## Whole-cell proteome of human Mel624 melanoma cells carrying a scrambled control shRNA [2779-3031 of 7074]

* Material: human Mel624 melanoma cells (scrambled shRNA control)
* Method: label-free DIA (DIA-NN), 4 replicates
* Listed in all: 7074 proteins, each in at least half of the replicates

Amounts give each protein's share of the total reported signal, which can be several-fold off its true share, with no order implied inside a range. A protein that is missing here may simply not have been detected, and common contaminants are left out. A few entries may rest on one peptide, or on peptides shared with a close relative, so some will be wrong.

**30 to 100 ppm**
* Iron-sulfur clusters transporter ABCB7, mitochondrial (ABCB7) [O75027]
* Aminoacyl tRNA synthase complex-interacting multifunctional protein 2 (AIMP2) [Q13155]
* Arylsulfatase A (ARSA) [P15289]
* ATPase family AAA domain-containing protein 2 (ATAD2) [Q6PL18]
* Cyclin-K (CCNK) [O75909]
* CD276 antigen (CD276) [Q5ZPR3]
* Drebrin-like protein (DBNL) [Q9UJU6]
* Dynactin subunit 3 (DCTN3) [O75935]
* EH domain-binding protein 1-like protein 1 (EHBP1L1) [Q8N3D4]
* GRB10-interacting GYF protein 2 (GIGYF2) [Q6Y7W6]
* GRAM domain-containing protein 4 (GRAMD4) [Q6IC98]
* Intercellular adhesion molecule 1 (ICAM1) [P05362]
* Insulin-like growth factor 1 receptor (IGF1R) [P08069]
* Large ribosomal subunit protein mL48 (MRPL48) [Q96GC5]
* N-acetylglucosamine-1-phosphodiester alpha-N-acetylglucosaminidase (NAGPA) [Q9UK23]
* Gamma-soluble NSF attachment protein (NAPG) [Q99747]
* Nucleoside diphosphate kinase 6 (NME6) [O75414]
* Protein odr-4 homolog (ODR4) [Q5SWX8]
* Patatin-like phospholipase domain-containing protein 6 (PNPLA6) [Q8IY17]
* DNA polymerase subunit gamma-1 (POLG) [P54098]
* Probable arginine--tRNA ligase, mitochondrial (RARS2) [Q5T160]
* Retinoblastoma-associated protein (RB1) [P06400]
* RNA-binding motif protein, X-linked 2 (RBMX2) [Q9Y388]
* Replication factor C subunit 5 (RFC5) [P40937]
* Lysine-specific demethylase RSBN1L (RSBN1L) [Q6PCB5]
* SAM and SH3 domain-containing protein 1 (SASH1) [O94885]
* Protein transport protein Sec24C (SEC24C) [P53992]
* N-sulphoglucosamine sulphohydrolase (SGSH) [P51688]
* Striatin (STRN) [O43815]
* Transmembrane protein 11, mitochondrial (TMEM11) [P17152]

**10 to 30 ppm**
* Short-chain specific acyl-CoA dehydrogenase, mitochondrial (ACADS) [P16219]
* Aminoacylase-1 (ACY1) [Q03154]
* Adenylosuccinate synthetase isozyme 2 (ADSS2) [P30520]
* Adenylate kinase isoenzyme 1 (AK1) [P00568]
* 1,5-anhydro-D-fructose reductase (AKR1E2) [Q96JD6]
* Methylmalonate-semialdehyde/malonate-semialdehyde dehydrogenase [acylating], mitochondrial (ALDH6A1) [Q02252]
* Annexin A11 (ANXA11) [P50995]
* AP-1 complex subunit mu-1 (AP1M1) [Q9BXS5]
* AP-3 complex subunit beta-1 (AP3B1) [O00203]
* Armadillo repeat-containing protein 1 (ARMC1) [Q9NVT9]
* Renin receptor (ATP6AP2) [O75787]
* All-trans retinoic acid-induced differentiation factor (ATRAID) [Q6UW56]
* Ataxin-2 (ATXN2) [Q99700]
* Ubiquitin carboxyl-terminal hydrolase BAP1 (BAP1) [Q92560]
* Vesicle transport protein SEC20 (BNIP1) [Q12981]
* Biorientation of chromosomes in cell division protein 1-like 1 (BOD1L1) [Q8NFC6]
* 3'(2'),5'-bisphosphate nucleotidase 1 (BPNT1) [O95861]
* Bromodomain-containing protein 3 (BRD3) [Q15059]
* 18S rRNA (guanine-N(7))-methyltransferase (BUD23) [O43709]
* Protein BUD31 homolog (BUD31) [P41223]
* Cell adhesion molecule 1 (CADM1) [Q9BY67]
* Caveolae-associated protein 1 (CAVIN1) [Q6NZI2]
* CD9 antigen (CD9) [P21926]
* Cyclin-dependent kinase 12 (CDK12) [Q9NYV4]
* Threonylcarbamoyladenosine tRNA methylthiotransferase (CDKAL1) [Q5VV42]
* Chromodomain-helicase-DNA-binding protein 2 (CHD2) [O14647]
* Chromodomain-helicase-DNA-binding protein 9 (CHD9) [Q3L8U1]
* Charged multivesicular body protein 5 (CHMP5) [Q9NZZ3]
* Cysteine and histidine-rich domain-containing protein 1 (CHORDC1) [Q9UHD1]
* Dual specificity protein kinase CLK3 (CLK3) [P49761]
* UMP-CMP kinase (CMPK1) [P30085]
* Protein CMSS1 (CMSS1) [Q9BQ75]
* Cap-specific mRNA (nucleoside-2'-O-)-methyltransferase 1 (CMTR1) [Q8N1G2]
* CCR4-NOT transcription complex subunit 1 (CNOT1) [A5YKK6]
* COP9 signalosome complex subunit 4 (COPS4) [Q9BT78]
* Casein kinase I isoform epsilon (CSNK1E) [P49674]
* Beta-catenin-like protein 1 (CTNNBL1) [Q8WYA6]
* Cullin-4A (CUL4A) [Q13619]
* CXXC-type zinc finger protein 1 (CXXC1) [Q9P0U4]
* Dolichyl-diphosphooligosaccharide--protein glycosyltransferase subunit DAD1 (DAD1) [P61803]
* ATP-dependent DNA helicase DDX31 (DDX31) [Q9H8H2]
* Dimethyladenosine transferase (DIMT1) [Q9UNQ2]
* DnaJ homolog subfamily C member 30, mitochondrial (DNAJC30) [Q96LL9]
* DNA (cytosine-5)-methyltransferase 3A (DNMT3A) [Q9Y6K1]
* UDP-N-acetylglucosamine--dolichyl-phosphate N-acetylglucosaminephosphotransferase (DPAGT1) [Q9H3H5]
* Cytoplasmic dynein 1 intermediate chain 2 (DYNC1I2) [Q13409]
* ER degradation-enhancing alpha-mannosidase-like protein 3 (EDEM3) [Q9BZQ6]
* Eukaryotic translation initiation factor 3 subunit M (EIF3M) [Q7L2H7]
* RNA polymerase II elongation factor ELL (ELL) [P55199]
* Elongin-A (ELOA) [Q14241]
* Beta-enolase (ENO3) [P13929]
* Band 4.1-like protein 3 (EPB41L3) [Q9Y2J2]
* ERC protein 2 (ERC2/ERC1) [O15083]
* Protein FAM98A (FAM98A) [Q8NCA5]
* Ferredoxin-2, mitochondrial (FDX2) [Q6P4F2]
* Ferrochelatase, mitochondrial (FECH) [P22830]
* FYVE, RhoGEF and PH domain-containing protein 4 (FGD4) [Q96M96]
* Peptidyl-prolyl cis-trans isomerase FKBP7 (FKBP7) [Q9Y680]
* Fibronectin type III domain-containing protein 3B (FNDC3B) [Q53EP0]
* Protein FRG1 (FRG1) [Q14331]
* FUN14 domain-containing protein 2 (FUNDC2) [Q9BWH2]
* Frizzled-7 (FZD7) [O75084]
* Glucose-6-phosphate 1-dehydrogenase (G6PD) [P11413]
* Glutamine--fructose-6-phosphate aminotransferase [isomerizing] 1 (GFPT1) [Q06210]
* ARF GTPase-activating protein GIT2 (GIT2) [Q14161]
* Alpha-galactosidase A (GLA) [P06280]
* mRNA export factor GLE1 (GLE1) [Q53GS7]
* Glyoxalase domain-containing protein 4 (GLOD4) [Q9HC38]
* Guanine nucleotide-binding protein G(i) subunit alpha-1 (GNAI1) [P63096]
* Golgi phosphoprotein 3 (GOLPH3) [Q9H4A6]
* COP9 signalosome complex subunit 1 (GPS1) [Q13098]
* Glycogen synthase kinase-3 beta (GSK3B) [P49841]
* General transcription factor IIF subunit 1 (GTF2F1) [P35269]
* General transcription factor IIF subunit 2 (GTF2F2) [P13984]
* General transcription factor 3C polypeptide 4 (GTF3C4) [Q9UKN8]
* Translation factor GUF1, mitochondrial (GUF1) [Q8N442]
* Hydroxyacylglutathione hydrolase, mitochondrial (HAGH) [Q16775]
* Hydroxymethylglutaryl-CoA synthase, cytoplasmic (HMGCS1) [Q01581]
* Hsp70-binding protein 1 (HSPBP1) [Q9NZL4]
* Huntingtin-interacting protein K (HYPK) [Q9NX55]
* Immunoglobulin superfamily member 11 (IGSF11) [Q5DX21]
* Interleukin-1 receptor accessory protein (IL1RAP) [Q9NPH3]
* Inositol monophosphatase 1 (IMPA1) [P29218]
* Insulin receptor (INSR/IGF1R) [P06213]
* Integrator complex subunit 3 (INTS3) [Q68E01]
* Integrator complex subunit 7 (INTS7) [Q9NVH2]
* Interferon-stimulated 20 kDa exonuclease-like 2 (ISG20L2) [Q9H9L3]
* Inositol-3-phosphate synthase 1 (ISYNA1) [Q9NPH2]
* E3 ubiquitin-protein ligase Itchy homolog (ITCH) [Q96J02]
* Inositol-trisphosphate 3-kinase B (ITPKB) [P27987]
* Protein ITPRID2 (ITPRID2) [P28290]
* Voltage-gated potassium channel subunit beta-2 (KCNAB2) [Q13303]
* Lysine-specific demethylase 2A (KDM2A) [Q9Y2K7]
* GTPase KRas (KRAS) [P01116]
* Serine beta-lactamase-like protein LACTB, mitochondrial (LACTB) [P83111]
* Laminin subunit alpha-1 (LAMA1) [P25391]
* Glutathione S-transferase LANCL1 (LANCL1) [O43813]
* LIM and SH3 domain protein 1 (LASP1) [Q14847]
* Leucine-rich repeat and immunoglobulin-like domain-containing nogo receptor-interacting protein 1 (LINGO1) [Q96FE5]
* Leucine-rich repeat and calponin homology domain-containing protein 4 (LRCH4) [O75427]
* Leucine-rich repeat-containing protein 57 (LRRC57) [Q8N9N7]
* Acyl-protein thioesterase 2 (LYPLA2) [O95372]
* Serine/threonine-protein kinase MARK2 (MARK2) [Q7KZI7]
* Malignant T-cell-amplified sequence 1 (MCTS1) [Q9ULC4]
* Methyl-CpG-binding protein 2 (MECP2) [P51608]
* Mediator of RNA polymerase II transcription subunit 21 (MED21) [Q13503]
* Mediator of RNA polymerase II transcription subunit 25 (MED25) [Q71SY5]
* Mediator of RNA polymerase II transcription subunit 4 (MED4) [Q9NPJ6]
* Protein ENL (MLLT1) [Q03111]
* ATPase MORC2 (MORC2) [Q9Y6X9]
* Mortality factor 4-like protein 2 (MORF4L2) [Q15014]
* Motile sperm domain-containing protein 2 (MOSPD2) [Q8NHP6]
* Double-strand break repair protein MRE11 (MRE11) [P49959]
* Large ribosomal subunit protein mL42 (MRPL42) [Q9Y6G3]
* RNA-binding protein Musashi homolog 2 (MSI2) [Q96DH6]
* S-methyl-5'-thioadenosine phosphorylase (MTAP) [Q13126]
* Myoferlin (MYOF) [Q9NZM1]
* N-alpha-acetyltransferase 10 (NAA10/NAA11) [P41227]
* N-alpha-acetyltransferase 40 (NAA40) [Q86UY6]
* Condensin complex subunit 3 (NCAPG) [Q9BPX3]
* Nucleoporin NDC1 (NDC1) [Q9BTX1]
* Nuclear envelope integral membrane protein 1 (NEMP1) [O14524]
* Na(+)/H(+) exchange regulatory cofactor NHE-RF2 (NHERF2) [Q15599]
* Nitric oxide-associated protein 1 (NOA1) [Q8NC60]
* Nucleolar protein 4-like (NOL4L) [Q96MY1]
* Nucleolar protein 8 (NOL8) [Q76FK4]
* Nitric oxide synthase-interacting protein (NOSIP) [Q9Y314]
* Neurogenic locus notch homolog protein 1 (NOTCH1/NOTCH2) [P46531]
* 5'-nucleotidase domain-containing protein 3 (NT5DC3) [Q86UY8]
* ADP-sugar pyrophosphatase (NUDT5) [Q9UKK9]
* 2-oxoglutarate and iron-dependent oxygenase domain-containing protein 3 (OGFOD3) [Q6PK18]
* Origin recognition complex subunit 2 (ORC2) [Q13416]
* Oxysterol-binding protein-related protein 10 (OSBPL10) [Q9BXB5]
* Oxysterol-binding protein-related protein 9 (OSBPL9) [Q96SU4]
* Platelet-activating factor acetylhydrolase IB subunit alpha2 (PAFAH1B2) [P68402]
* Phosphoprotein associated with glycosphingolipid-enriched microdomains 1 (PAG1) [Q9NWQ8]
* Poly(rC)-binding protein 4 (PCBP4) [P57723]
* Phosducin-like protein (PDCL) [Q13371]
* Protein pelota homolog (PELO) [Q9BRX2]
* Phosphoacetylglucosamine mutase (PGM3) [O95394]
* PHD finger protein 23 (PHF23) [Q9BUL5]
* GPI-anchor transamidase component PIGS (PIGS) [Q96S52]
* Type 2 phosphatidylinositol 4,5-bisphosphate 4-phosphatase (PIP4P2) [Q8N4L2]
* 1-phosphatidylinositol 4,5-bisphosphate phosphodiesterase beta-3 (PLCB3) [Q01970]
* Plexin-C1 (PLXNC1) [O60486]
* Phosphomannomutase 2 (PMM2) [O15305]
* Arginine/serine-rich protein PNISR (PNISR) [Q8TF01]
* Probable thioesterase PNKD (PNKD) [Q8N490]
* Protein O-glucosyltransferase 2 (POGLUT2) [Q6UW63]
* Protein O-glucosyltransferase 3 (POGLUT3) [Q7Z4H8]
* DNA polymerase epsilon subunit 3 (POLE3) [Q9NRF9]
* Nuclear envelope pore membrane protein POM 121C (POM121C/POM121) [A8CG34]
* Inorganic pyrophosphatase (PPA1) [Q15181]
* RING-type E3 ubiquitin-protein ligase PPIL2 (PPIL2) [Q13356]
* Protoporphyrinogen oxidase (PPOX) [P50336]
* Serine/threonine-protein phosphatase 2A 56 kDa regulatory subunit delta isoform (PPP2R5D) [Q14738]
* Protein kinase C delta type (PRKCD) [Q05655]
* Protein arginine N-methyltransferase 6 (PRMT6) [Q96LA8]
* Presenilin-2 (PSEN2) [P49810]
* Phosphatidylserine synthase 2 (PTDSS2) [Q9BVG9]
* Prostaglandin reductase 3 (PTGR3) [Q8N4Q0]
* Receptor-type tyrosine-protein phosphatase eta (PTPRJ) [Q12913]
* Periodic tryptophan protein 1 homolog (PWP1) [Q13610]
* Glutamyl-tRNA(Gln) amidotransferase subunit A, mitochondrial (QRSL1) [Q9H0R6]
* Ras-related protein Rab-9A (RAB9A) [P51151]
* Reticulophagy regulator 3 (RETREG3) [Q86VR2]
* GTP-binding protein Rheb (RHEB) [Q15382]
* Required for meiotic nuclear division protein 1 homolog (RMND1) [Q9NWS8]
* E3 ubiquitin-protein ligase BRE1B (RNF40) [O75150]
* Replication protein A 70 kDa DNA-binding subunit (RPA1) [P27694]
* Ribonuclease P protein subunit p30 (RPP30) [P78346]
* Ras-related protein R-Ras2 (RRAS2) [P62070]
* Ras-responsive element-binding protein 1 (RREB1) [Q92766]
* Remodeling and spacing factor 1 (RSF1) [Q96T23]
* RING finger and SPRY domain-containing protein 1 (RSPRY1) [Q96DX4]
* NAD(P)H oxidoreductase RTN4IP1, mitochondrial (RTN4IP1) [Q8WWV3]
* Histone deacetylase complex subunit SAP30 (SAP30) [O75446]
* Secretory carrier-associated membrane protein 4 (SCAMP4) [Q969E2]
* N-terminal kinase-like protein (SCYL1) [Q96KG9]
* Protein SDA1 homolog (SDAD1) [Q9NVU7]
* Protein transport protein Sec23A (SEC23A) [Q15436]
* Serpin A12 (SERPINA12) [Q8IW75]
* SAGA-associated factor 29 (SGF29) [Q96ES7]
* Smad nuclear-interacting protein 1 (SNIP1) [Q8TAD8]
* Sorting nexin-5 (SNX5) [Q9Y5X3]
* Sorting nexin-8 (SNX8) [Q9Y5X2]
* Type 2 lactosamine alpha-2,3-sialyltransferase (ST3GAL6) [Q9Y274]
* STARD3 N-terminal-like protein (STARD3NL) [O95772]
* Metalloreductase STEAP3 (STEAP3) [Q658P3]
* STING ER exit protein (STEEP1) [Q9H5V9]
* Synapse-associated protein 1 (SYAP1) [Q96A49]
* Antigen peptide transporter 1 (TAP1) [Q03518]
* TBC1 domain family member 10B (TBC1D10B) [Q4KMP7]
* Tubulin-folding cofactor B (TBCB) [Q99426]
* Tuftelin-interacting protein 11 (TFIP11) [Q9UBB9]
* Transmembrane protein 192 (TMEM192) [Q8IY95]
* Transmembrane protein 51 (TMEM51) [Q9NW97]
* Mechanosensitive cation channel TMEM63B (TMEM63B) [Q5T3F8]
* Sigma intracellular receptor 2 (TMEM97) [Q5BJF2]
* Transmembrane and ubiquitin-like domain-containing protein 2 (TMUB2) [Q71RG4]
* Tensin-1 (TNS1) [Q9HBL0]
* Target of Myb1 membrane trafficking protein (TOM1) [O60784]
* Trafficking protein particle complex subunit 3 (TRAPPC3) [O43617]
* Testis-specific Y-encoded-like protein 1 (TSPYL1) [Q9H0U9]
* Pre-rRNA-processing protein TSR2 homolog (TSR2) [Q969E8]
* Twinfilin-2 (TWF2) [Q6IBS0]
* Ubiquitin-conjugating enzyme E2 variant 2 (UBE2V2) [Q15819]
* E3 ubiquitin-protein ligase UBR4 (UBR4) [Q5T4S7]
* Nucleolar pre-ribosomal-associated protein 1 (URB1) [O60287]
* Ubiquitin carboxyl-terminal hydrolase 14 (USP14) [P54578]
* Vacuolar protein sorting-associated protein 16 homolog (VPS16) [Q9H269]
* Vacuolar protein sorting-associated protein 29 (VPS29) [Q9UBQ0]
* Vacuolar protein sorting-associated protein 33A (VPS33A) [Q96AX1]
* WD repeat-containing protein 11 (WDR11) [Q9BZH6]
* WAS/WASL-interacting protein family member 2 (WIPF2) [Q8TF74]
* Tyrosine-protein kinase Yes (YES1/SRC) [P07947]
* Palmitoyltransferase ZDHHC20 (ZDHHC20) [Q5W0Z9]
* Zinc finger MYM-type protein 4 (ZMYM4) [Q5VZL5]
* Zinc finger protein 24 (ZNF24) [P17028]
* Zinc finger protein 592 (ZNF592) [Q92610]
* E3 ubiquitin-protein ligase ZNF598 (ZNF598) [Q86UK7]
* Cytoplasmic 60S subunit biogenesis factor ZNF622 (ZNF622) [Q969S3]
* Zinc finger protein 687 (ZNF687) [Q8N1G0]